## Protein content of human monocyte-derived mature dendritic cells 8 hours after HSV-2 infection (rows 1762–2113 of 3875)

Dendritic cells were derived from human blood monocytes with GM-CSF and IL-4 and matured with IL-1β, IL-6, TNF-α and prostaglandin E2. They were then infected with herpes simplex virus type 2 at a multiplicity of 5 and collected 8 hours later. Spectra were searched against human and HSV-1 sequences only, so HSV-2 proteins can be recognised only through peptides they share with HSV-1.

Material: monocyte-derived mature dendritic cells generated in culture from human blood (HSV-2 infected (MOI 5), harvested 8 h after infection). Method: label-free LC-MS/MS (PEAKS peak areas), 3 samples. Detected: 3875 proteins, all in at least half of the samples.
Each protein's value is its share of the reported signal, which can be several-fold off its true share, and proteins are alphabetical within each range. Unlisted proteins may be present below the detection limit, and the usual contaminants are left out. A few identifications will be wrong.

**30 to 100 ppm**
Sedoheptulokinase (A0A0B4J2A0)
ATP-binding cassette sub-family D member 3 (ABCD3) [P28288]
Active breakpoint cluster region-related protein (ABR) [Q12979]
BRISC complex subunit Abraxas 2 (ABRAXAS2) [Q15018]
Complex I assembly factor ACAD9, mitochondrial (ACAD9) [Q9H845]
Short-chain specific acyl-CoA dehydrogenase, mitochondrial (ACADS) [P16219]
Arf-GAP with coiled-coil, ANK repeat and PH domain-containing protein 2 (ACAP2) [Q15057]
Peroxisomal acyl-coenzyme A oxidase 3 (ACOX3) [O15254]
Lysosomal acid phosphatase (ACP2) [P11117]
Actin-related protein 10 (ACTR10) [Q9NZ32]
Disintegrin and metalloproteinase domain-containing protein 8 (ADAM8) [P78325]
Disintegrin and metalloproteinase domain-containing protein 9 (ADAM9) [Q13443]
ADP-ribosylhydrolase ARH1 (ADPRH) [P54922]
ADP-ribosylhydrolase ARH3 (ADPRS) [Q9NX46]
1-acyl-sn-glycerol-3-phosphate acyltransferase gamma (AGPAT3) [Q9NRZ7]
Adenosylhomocysteinase 3 (AHCYL2) [Q96HN2]
Aldehyde dehydrogenase X, mitochondrial (ALDH1B1) [P30837]
AP-1 complex subunit sigma-2 (AP1S2) [P56377]
ADP-ribosylation factor GTPase-activating protein 1 (ARFGAP1) [Q8N6T3]
ADP-ribosylation factor GTPase-activating protein 2 (ARFGAP2) [Q8N6H7]
Brefeldin A-inhibited guanine nucleotide-exchange protein 1 (ARFGEF1) [Q9Y6D6]
Arfaptin-1 (ARFIP1) [P53367]
Rho GTPase-activating protein 18 (ARHGAP18) [Q8N392]
Rho GTPase-activating protein 30 (ARHGAP30) [Q7Z6I6]
Rho GTPase-activating protein 4 (ARHGAP4) [E7EQN5]
Rho guanine nucleotide exchange factor 6 (ARHGEF6) [Q15052]
E3 ubiquitin-protein ligase ARIH1 (ARIH1) [Q9Y4X5]
ADP-ribosylation factor-like protein 1 (ARL1) [F8VYN9]
Phospholipid-transporting ATPase IH (ATP11A) [P98196]
Plasma membrane calcium-transporting ATPase 1 (ATP2B1) [P20020]
Methylglutaconyl-CoA hydratase, mitochondrial (AUH) [Q13825]
BAG family molecular chaperone regulator 4 (BAG4) [O95429]
Branched-chain-amino-acid aminotransferase (BCAT2) [M0QXF9]
Branched-chain alpha-ketoacid dehydrogenase kinase (BCKDK) [O14874]
Bcl-2-like protein 1 (BCL2L1) [Q5QP56]
Bleomycin hydrolase (BLMH) [Q13867]
BRI3-binding protein (BRI3BP) [Q8WY22]
Tyrosine-protein kinase BTK (BTK) [Q06187]
C4b-binding protein alpha chain (C4BPA) [P04003]
Calumenin (CALU) [O43852]
Calcium/calmodulin-dependent protein kinase type 1D (CAMK1D) [Q8IU85]
Coiled-coil domain-containing protein 22 (CCDC22) [O60826]
Girdin (CCDC88A) [Q3V6T2]
CD83 antigen (CD83) [A0A087WX61]
CD99 antigen (CD99) [P14209]
Cell division cycle 5-like protein (CDC5L) [Q99459]
Coiled-coil-helix-coiled-coil-helix domain-containing protein 2 (CHCHD2) [Q9Y6H1]
CDGSH iron-sulfur domain-containing protein 1 (CISD1) [Q9NZ45]
ATP-dependent Clp protease proteolytic subunit, mitochondrial (CLPP) [Q16740]
CCR4-NOT transcription complex subunit 1 (CNOT1) [A5YKK6]
Cytochrome c oxidase assembly factor 6 homolog (COA6) [X6R5Z6]
Bifunctional coenzyme A synthase (COASY) [Q13057]
COMM domain-containing protein 2 (COMMD2) [Q86X83]
COMM domain-containing protein 3 (COMMD3) [Q9UBI1]
COMM domain-containing protein 9 (COMMD9) [Q9P000]
Coatomer subunit gamma-2 (COPG2) [Q9UBF2]
COP9 signalosome complex subunit 6 (COPS6) [Q7L5N1]
Cytokine receptor-like factor 3 (CRLF3) [Q8IUI8]
Beta/gamma crystallin domain-containing protein 1 (CRYBG1) [Q9Y4K1]
CTP synthase 1 (CTPS1) [P17812]
Cullin-2 (CUL2) [A0A0A0MTN0]
Cytohesin-1 (CYTH1) [Q15438]
Aspartate--tRNA ligase, mitochondrial (DARS2) [Q6PI48]
Lariat debranching enzyme (DBR1) [Q9UK59]
Dynactin subunit 4 (DCTN4) [Q9UJW0]
ATP-dependent RNA helicase DDX39A (DDX39A) [O00148]
D-glutamate cyclase, mitochondrial (DGLUCY) [Q7Z3D6]
DnaJ homolog subfamily C member 8 (DNAJC8) [O75937]
Dynamin-1-like protein (DNM1L) [O00429]
Dedicator of cytokinesis protein 11 (DOCK11) [Q5JSL3]
Dipeptidase 3 (DPEP3) [Q9H4B8]
Dolichol-phosphate mannosyltransferase subunit 1 (DPM1) [Q5QPK2]
Cytoplasmic dynein 1 light intermediate chain 2 (DYNC1LI2) [O43237]
Elongation factor 1-delta (EEF1D) [E9PRY8]
Eukaryotic translation elongation factor 1 epsilon-1 (EEF1E1) [O43324]
EH domain-binding protein 1-like protein 1 (EHBP1L1) [Q8N3D4]
Eukaryotic translation initiation factor 1A, X-chromosomal (EIF1AX) [P47813]
ER membrane protein complex subunit 1 (EMC1) [Q8N766]
Echinoderm microtubule associated protein like 3 isoform CRA_e (EML3) [B7WPE2]
Endoplasmic reticulum aminopeptidase 2 (ERAP2) [Q6P179]
Erlin-2 (ERLIN2) [E5RHW4]
Extended synaptotagmin-2 (ESYT2) [A0A087WXU3]
Fumarylacetoacetase (FAH) [P16930]
Protein FAM162A (FAM162A) [F8W7Q4]
Low affinity immunoglobulin epsilon Fc receptor (FCER2) [K3W4U1]
FYVE, RhoGEF and PH domain-containing protein 2 (FGD2) [Q7Z6J4]
Tyrosine-protein kinase Fgr (FGR) [P09769]
Pre-mRNA 3'-end-processing factor FIP1 (FIP1L1) [Q6UN15]
Peptidyl-prolyl cis-trans isomerase FKBP8 (FKBP8) [Q14318]
Flotillin-2 (FLOT2) [Q14254]
Ferritin light chain (FTL) [P02792]
Fragile X mental retardation syndrome-related protein 1 (FXR1) [B4DXZ6]
Polypeptide N-acetylgalactosaminyltransferase 2 (GALNT2) [Q10471]
H/ACA ribonucleoprotein complex subunit 1 (GAR1) [Q9NY12]
Glutamine amidotransferase-like class 1 domain-containing protein 1 (GATD1) [Q8NB37]
Lysosomal acid glucosylceramidase (GBA1) [P04062]
Glutamate--cysteine ligase regulatory subunit (GCLM) [P48507]
Envelope glycoprotein G (gG) [P06484] from Human herpesvirus 1
ADP-ribosylation factor-binding protein GGA1 (GGA1) [Q9UJY5]
ADP-ribosylation factor-binding protein GGA2 (GGA2) [Q9UJY4]
ARF GTPase-activating protein GIT2 (GIT2) [Q14161]
Envelope glycoprotein L (gL) [P10185] from Human herpesvirus 1
Glioma pathogenesis-related protein 1 (GLIPR1) [P48060]
Glutaredoxin-related protein 5, mitochondrial (GLRX5) [Q86SX6]
GMP reductase (GMPR2) [H0YNJ6]
Guanine nucleotide-binding protein subunit gamma (GNG2) [G3V3J9]
N-acetylglucosamine-6-sulfatase (GNS) [H7C3P4]
Golgin subfamily A member 5 (GOLGA5) [Q8TBA6]
Golgi phosphoprotein 3 (GOLPH3) [Q9H4A6]
GRIP1-associated protein 1 (GRIPAP1) [A0A087WT45]
GTP-binding protein 1 (GTPBP1) [O00178]
Beta-glucuronidase (GUSB) [P08236]
Histone deacetylase 1 (HDAC1) [Q13547]
Hepatoma-derived growth factor-related protein 2 (HDGFL2) [Q7Z4V5]
DNA replication helicase (HELI) [P10189] from Human herpesvirus 1
Hepatocyte growth factor-regulated tyrosine kinase substrate (HGS) [O14964]
Huntingtin-interacting protein 1 (HIP1) [O00291]
HLA class I histocompatibility antigen, alpha chain E (HLA-E) [P13747]
Homeobox protein HMX3 (HMX3) [A6NHT5]
HCLS1-binding protein 3 (HS1BP3) [Q53T59]
Heat shock-related 70 kDa protein 2 (HSPA2) [P54652]
Huntingtin (HTT) [P42858]
Intercellular adhesion molecule 3 (ICAM3) [P32942]
Gamma-interferon-inducible protein 16 (IFI16) [Q16666]
Interferon-induced 35 kDa protein (IFI35) [P80217]
Interferon-induced protein with tetratricopeptide repeats 2 (IFIT2) [A0A087X279]
Immunoglobulin superfamily member 8 (IGSF8) [Q969P0]
MICOS complex subunit MIC60 (IMMT) [Q16891]
Immunity-related GTPase family Q protein (IRGQ) [Q8WZA9]
Iron-sulfur cluster assembly enzyme ISCU (ISCU) [Q9H1K1]
Inositol 1,4,5-trisphosphate-gated calcium channel ITPR2 (ITPR2) [Q14571]
Alpha-ketoglutarate dehydrogenase component 4 (KGD4) [P82909]
Uncharacterized protein KIAA0513 (KIAA0513) [O60268]
Kynurenine 3-monooxygenase (KMO) [O15229]
Importin subunit alpha-5 (KPNA1) [P52294]
Importin subunit alpha-4 (KPNA3) [O00505]
Ladinin-1 (LAD1) [O00515]
La-related protein 1 (LARP1) [Q6PKG0]
Legumain (LGMN) [Q99538]
LIM domain and actin-binding protein 1 (LIMA1) [F8VQE1]
Leucyl-cystinyl aminopeptidase (LNPEP) [Q9UIQ6]
Lysophospholipid acyltransferase 5 (LPCAT3) [Q6P1A2]
Leucine-rich repeat and calponin homology domain-containing protein 4 (LRCH4) [O75427]
Alpha-2-macroglobulin receptor-associated protein (LRPAP1) [P30533]
Cisplatin resistance-associated overexpressed protein isoform CRA_b (LUC7L3) [J3KPP4]
Ly6/PLAUR domain-containing protein 3 (LYPD3) [O95274]
Mitogen-activated protein kinase 14 (MAPK14) [Q16539]
Mitochondrial antiviral-signaling protein (MAVS) [Q7Z434]
Methylcrotonoyl-CoA carboxylase subunit alpha, mitochondrial (MCCC1) [Q96RQ3]
Multiple coagulation factor deficiency protein 2 (MCFD2) [Q8NI22]
Migration and invasion enhancer 1 (MIEN1) [Q9BRT3]
Double-strand break repair protein MRE11 (MRE11) [F8W7U8]
Large ribosomal subunit protein mL48 (MRPL48) [Q96GC5]
Protein MTSS 1 (MTSS1) [O43312]
Unconventional myosin-Ic (MYO1C) [F5H6E2]
NEDD4-binding protein 1 (N4BP1) [O75113]
N-alpha-acetyltransferase 50 (NAA50) [E7EQ69]
NEDD8-activating enzyme E1 regulatory subunit (NAE1) [Q13564]
Nucleosome assembly protein 1-like 1 (NAP1L1) [F5H4R6]
Neutrophil cytosol factor 1 (NCF1) [P14598]
Neutrophil cytosol factor 4 (NCF4) [Q15080]
Nuclear receptor coactivator 3 (NCOA3) [Q9Y6Q9]
Protein NDRG3 (NDRG3) [Q9UGV2]
NADH dehydrogenase [ubiquinone] 1 alpha subcomplex subunit 2 (NDUFA2) [O43678]
NADH dehydrogenase [ubiquinone] 1 beta subcomplex subunit 11, mitochondrial (NDUFB11) [Q9NX14]
NADH dehydrogenase [ubiquinone] 1 beta subcomplex subunit 4 (NDUFB4) [O95168]
NADH dehydrogenase [ubiquinone] 1 beta subcomplex subunit 8, mitochondrial (NDUFB8) [O95169]
NADH dehydrogenase [ubiquinone] 1 beta subcomplex subunit 9 (NDUFB9) [Q9Y6M9]
NADH dehydrogenase [ubiquinone] iron-sulfur protein 4, mitochondrial (NDUFS4) [O43181]
NADH dehydrogenase [ubiquinone] iron-sulfur protein 8 mitochondrial (NDUFS8) [E9PPW7]
Nuclear egress protein 1 (NEC1) [P10215] from Human herpesvirus 1
Neurofilament heavy polypeptide (NEFH) [P12036]
Serine/threonine-protein kinase Nek9 (NEK9) [Q8TD19]
NF-kappa-B inhibitor epsilon (NFKBIE) [O00221]
Deaminated glutathione amidase (NIT1) [Q86X76]
NLR family CARD domain-containing protein 4 (NLRC4) [Q9NPP4]
NAD(P)H dehydrogenase [quinone] 1 (NQO1) [P15559]
Nardilysin (NRDC) [O43847]
Cytosolic Fe-S cluster assembly factor NUBP2 (NUBP2) [Q9Y5Y2]
Nuclear pore glycoprotein p62 (NUP62) [P37198]
Obscurin (OBSCN) [Q5VST9]
Dynamin-like GTPase OPA1, mitochondrial (OPA1) [O60313]
Oxysterol-binding protein-related protein 11 (OSBPL11) [Q9BXB4]
Osteopetrosis-associated transmembrane protein 1 (OSTM1) [Q86WC4]
Esterase OVCA2 (OVCA2) [Q8WZ82]
Prolyl 4-hydroxylase subunit alpha-1 (P4HA1) [P13674]
Polyadenylate-binding protein 4 (PABPC4) [Q13310]
Platelet-activating factor acetylhydrolase IB subunit alpha1 (PAFAH1B3) [Q15102]
Pre-B-cell leukemia transcription factor-interacting protein 1 (PBXIP1) [Q96AQ6]
Proliferating cell nuclear antigen (PCNA) [P12004]
Prenylcysteine oxidase 1 (PCYOX1) [Q9UHG3]
2',5'-phosphodiesterase 12 (PDE12) [Q6L8Q7]
Retinal rod rhodopsin-sensitive cGMP 3',5'-cyclic phosphodiesterase subunit delta (PDE6D) [O43924]
PDZ and LIM domain protein 7 (PDLIM7) [Q9NR12]
3-phosphoinositide-dependent protein kinase 1 (PDPK1) [O15530]
HCG2044781 (PEDS1-UBE2V1) [I3L0A0]
Peroxisomal membrane protein PEX14 (PEX14) [O75381]
Prefoldin subunit 1 (PFDN1) [E5RGS4]
ATP-dependent 6-phosphofructokinase, muscle type (PFKM) [P08237]
PHD finger-like domain-containing protein 5A (PHF5A) [Q7RTV0]
Phosphatidylinositol 4,5-bisphosphate 3-kinase catalytic subunit gamma isoform (PIK3CG) [P48736]
Peptidyl-prolyl cis-trans isomerase NIMA-interacting 1 (PIN1) [Q13526]
Presequence protease, mitochondrial (PITRM1) [Q5JRX3]
Phospholipase A-2-activating protein (PLAA) [Q9Y263]
Putative phospholipase B-like 2 (PLBD2) [Q8NHP8]
1-phosphatidylinositol 4,5-bisphosphate phosphodiesterase beta-3 (PLCB3) [Q01970]
5'-3' exonuclease PLD3 (PLD3) [Q8IV08]
Plexin-A1 (PLXNA1) [Q9UIW2]
Mitochondrial-processing peptidase subunit alpha (PMPCA) [Q10713]
Mitochondrial-processing peptidase subunit beta (PMPCB) [O75439]
Pyridoxine-5'-phosphate oxidase (PNPO) [Q9NVS9]
GDP-fucose protein O-fucosyltransferase 1 (POFUT1) [Q9H488]
DNA-directed RNA polymerases I II and III subunit RPABC3 (POLR2H) [C9JLU1]
Liprin-beta-2 (PPFIBP2) [Q8ND30]
Peptidyl-prolyl cis-trans isomerase-like 1 (PPIL1) [Q9Y3C6]
Protein phosphatase 1B (PPM1B) [O75688]
Protein phosphatase 1G (PPM1G) [O15355]
Serine/threonine-protein phosphatase (PPP1CC) [F8VYE8]
Protein phosphatase 1 regulatory subunit 21 (PPP1R21) [Q6ZMI0]
Serine/threonine-protein phosphatase 2A 65 kDa regulatory subunit A beta isoform (PPP2R1B) [P30154]
Protein phosphatase 3 catalytic subunit alpha (PPP3CA) [Q08209]
Serine/threonine-protein phosphatase 6 regulatory subunit 3 (PPP6R3) [H7BXH2]
PML-RARA-regulated adapter molecule 1 (PRAM1) [Q96QH2]
Guanine nucleotide-exchange factor SEC12 (PREB) [Q9HCU5]
Non-specific serine/threonine protein kinase (PRKAA2) [A0A087WXX9]
Protein kinase C alpha type (PRKCA) [P17252]
Interferon-inducible double-stranded RNA-dependent protein kinase activator A (PRKRA) [O75569]
U4/U6 small nuclear ribonucleoprotein Prp31 (PRPF31) [Q8WWY3]
Proline-serine-threonine phosphatase-interacting protein 2 (PSTPIP2) [Q9H939]
Protein-tyrosine kinase 2-beta (PTK2B) [Q14289]
Tyrosine-protein phosphatase non-receptor type 11 (PTPN11) [Q06124]
Tyrosine-protein phosphatase non-receptor type 9 (PTPN9) [A0A0A0MR09]
Peptidyl-tRNA hydrolase 2 mitochondrial (PTRH2) [J3KQ48]
Poly(U)-binding-splicing factor PUF60 (PUF60) [A0A0J9YVP6]
Transcriptional activator protein Pur-alpha (PURA) [Q00577]
Dihydropteridine reductase (QDPR) [P09417]
KH domain-containing RNA-binding protein QKI (QKI) [Q96PU8]
Ras-related protein Rab-13 (RAB13) [P51153]
Ras-related protein Rab-30 (RAB30) [Q15771]
Ras-related protein Rab-3D (RAB3D) [O95716]
Rab3 GTPase-activating protein non-catalytic subunit (RAB3GAP2) [Q9H2M9]
Rab5 GDP/GTP exchange factor (RABGEF1) [E9PFK9]
Geranylgeranyl transferase type-2 subunit alpha (RABGGTA) [Q92696]
Geranylgeranyl transferase type-2 subunit beta (RABGGTB) [P53611]
mRNA export factor (RAE1) [E9PQ57]
Ras-related protein Ral-A (RALA) [P11233]
Ran-binding protein 3 (RANBP3) [B7Z7F3]
Rap1 GTPase-GDP dissociation stimulator 1 (RAP1GDS1) [P52306]
Ras-related protein Rap-2c (RAP2C) [Q9Y3L5]
Rap guanine nucleotide exchange factor 1 (RAPGEF1) [Q13905]
RNA-binding protein 12 (RBM12) [Q9NTZ6]
RNA-binding protein 25 (RBM25) [P49756]
Regulator of chromosome condensation (RCC1) [P18754]
Protein RER1 (RER1) [O15258]
Reticulophagy regulator 3 (RETREG3) [Q86VR2]
Mitochondrial Rho GTPase (RHOT1) [H7BXZ6]
Chaperone Ric-8A (RIC8A) [Q9NPQ8]
E3 ubiquitin-protein ligase RNF213 (RNF213) [A0A0A0MTC1]
Rho-associated protein kinase 2 (ROCK2) [O75116]
Replication protein A 70 kDa DNA-binding subunit (RPA1) [P27694]
Ribulose-phosphate 3-epimerase (RPE) [Q96AT9]
60S ribosomal protein L26 (RPL26) [J3KTJ8]
Ribosomal protein eS27-like (RPS27L) [Q71UM5]
Ras-related protein R-Ras (RRAS) [P10301]
RNA 3'-terminal phosphate cyclase (RTCA) [O00442]
Protein RUFY3 (RUFY3) [Q7L099]
Scaffold attachment factor B1 (SAFB) [Q15424]
Ribosome maturation protein SBDS (SBDS) [A0A087X020]
Secretory carrier-associated membrane protein 4 (SCAMP4) [Q969E2]
N-terminal kinase-like protein (SCYL1) [Q96KG9]
Syntenin-1 (SDCBP) [O00560]
Stromal cell-derived factor 2 (SDF2) [Q99470]
Protein transport protein Sec16A (SEC16A) [F1T0I1]
Protein transport protein Sec24A (SEC24A) [O95486]
Protein transport protein Sec24B (SEC24B) [O95487]
Translocation protein SEC62 (SEC62) [Q99442]
Selenoprotein T (SELENOT) [A0A087WVA1]
Splicing factor 3B subunit 5 (SF3B5) [Q9BWJ5]
Splicing factor 3B subunit 6 (SF3B6) [Q9Y3B4]
Small glutamine-rich tetratricopeptide repeat-containing protein beta (SGTB) [Q96EQ0]
Sialic acid-binding Ig-like lectin 7 (SIGLEC7) [Q9Y286]
SLAM family member 7 (SLAMF7) [Q9NQ25]
Solute carrier family 2, facilitated glucose transporter member 6 (SLC2A6) [Q9UGQ3]
Zinc transporter ZIP11 (SLC39A11) [Q8N1S5]
SWI/SNF-related matrix-associated actin-dependent regulator of chromatin subfamily A member 5 (SMARCA5) [O60264]
Structural maintenance of chromosomes protein 1A (SMC1A) [Q14683]
Structural maintenance of chromosomes protein 3 (SMC3) [Q9UQE7]
WD40 repeat-containing protein SMU1 (SMU1) [Q2TAY7]
Sorting nexin-8 (SNX8) [Q9Y5X2]
Sepiapterin reductase (SPR) [P35270]
Signal recognition particle subunit SRP54 (SRP54) [P61011]
Serine/arginine repetitive matrix protein 1 (SRRM1) [Q8IYB3]
Serine/arginine-rich splicing factor 9 (SRSF9) [Q13242]
Signal transducing adapter molecule 1 (STAM) [Q92783]
Signal transducing adapter molecule 2 (STAM2) [O75886]
Signal transducer and activator of transcription 5B (STAT5B) [P51692]
Serine/threonine-protein kinase 26 (STK26) [Q8NBY1]
Serine/threonine-protein kinase 38 (STK38) [Q15208]
Syntaxin-binding protein 3 (STXBP3) [O00186]
Inactive C-alpha-formylglycine-generating enzyme 2 (SUMF2) [Q8NBJ7]
Transcription elongation factor SPT6 (SUPT6H) [Q7KZ85]
Synapse-associated protein 1 (SYAP1) [Q96A49]
Synaptopodin (SYNPO) [Q8N3V7]
Transforming acidic coiled-coil-containing protein 3 (TACC3) [Q9Y6A5]
TRAF family member-associated NF-kappa-B activator (TANK) [Q92844]
Tapasin-related protein (TAPBPL) [Q9BX59]
TBC1 domain family member 10A (TBC1D10A) [Q9BXI6]
TBC1 domain family member 4 (TBC1D4) [O60343]
TBC1 domain family member 9B (TBC1D9B) [Q66K14]
Tubulin-specific chaperone D (TBCD) [Q9BTW9]
Transcription elongation regulator 1 (TCERG1) [O14776]
Thimet oligopeptidase (THOP1) [P52888]
TIP41-like protein (TIPRL) [O75663]
Transmembrane emp24 domain-containing protein 4 (TMED4) [Q7Z7H5]
Cell cycle control protein 50A (TMEM30A) [Q9NV96]
TNFAIP3-interacting protein 1 (TNIP1) [Q15025]
Transportin-3 (TNPO3) [Q9Y5L0]
Mitochondrial import receptor subunit TOM40 homolog (TOMM40) [O96008]
Torsin-1A (TOR1A) [O14656]
Torsin-1A-interacting protein 2 (TOR1AIP2) [Q8NFQ8]
Tumor protein p53-inducible protein 11 (TP53I11) [U3KQ32]
Trafficking protein particle complex subunit 2-like protein (TRAPPC2L) [H3BUK6]
E3 ubiquitin-protein ligase TRIM21 (TRIM21) [P19474]
Telomerase RNA component interacting RNase (TRIR) [Q9BQ61]
Tumor susceptibility gene 101 protein (TSG101) [F5H442]
Tetratricopeptide repeat protein 1 (TTC1) [Q99614]
Tubulin gamma-1 chain (TUBG1) [P23258]
Alpha-taxilin (TXLNA) [P40222]
Thioredoxin domain-containing protein 12 (TXNDC12) [O95881]
Thioredoxin reductase 2 mitochondrial (TXNRD2) [A0A182DWF3]
UDP-N-acetylhexosamine pyrophosphorylase-like protein 1 (UAP1L1) [Q3KQV9]
UBX domain-containing protein 1 (UBXN1) [E9PRQ7]
UBX domain-containing protein 4 (UBXN4) [Q92575]
Ubiquitin-fold modifier-conjugating enzyme 1 (UFC1) [Q9Y3C8]
UDP-glucose 6-dehydrogenase (UGDH) [O60701]
DNA polymerase catalytic subunit (UL30) [P04293] from Human herpesvirus 1
Envelope protein UL45 (UL45) [P10229] from Human herpesvirus 1
Protein unc-93 homolog B1 (UNC93B1) [Q9H1C4]
Cytochrome b-c1 complex subunit 8 (UQCRQ) [O14949]
Protein US2 (US2) [P06485] from Human herpesvirus 1
Vacuolar protein sorting-associated protein 11 homolog (VPS11) [Q9H270]
Intermembrane lipid transfer protein VPS13C (VPS13C) [Q709C8]
Vacuolar protein sorting-associated protein 33A (VPS33A) [Q96AX1]
Vam6/Vps39-like protein (VPS39) [Q96JC1]
WASH complex subunit 4 (WASHC4) [Q2M389]
WD repeat-containing protein 11 (WDR11) [Q9BZH6]
Wolframin (WFS1) [O76024]
Serine/threonine-protein kinase WNK1 (WNK1) [F5GWT4]
5'-3' exoribonuclease 2 (XRN2) [Q9H0D6]
Y-box-binding protein 3 (YBX3) [P16989]
Zinc finger CCHC domain-containing protein 8 (ZCCHC8) [Q6NZY4]
Zinc finger protein ZPR1 (ZPR1) [O75312]